== Trypanosoma brucei Tb927.10.12500 (P-type H+-ATPase, putative) ==

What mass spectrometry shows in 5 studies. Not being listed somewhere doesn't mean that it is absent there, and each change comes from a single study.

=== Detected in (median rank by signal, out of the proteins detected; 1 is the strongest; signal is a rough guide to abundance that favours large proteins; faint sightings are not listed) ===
- cultured cells; #180 of 3700 (3 studies, 70 to 1200)
- bloodstream form; #2100 of 3900 (1 study)

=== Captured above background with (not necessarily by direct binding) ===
- TbVPS23 pull-down vs untagged control pull-down [anti-GFP pull-downs from cryomilled Trypanosoma brucei cells]: 3.9× (n=2)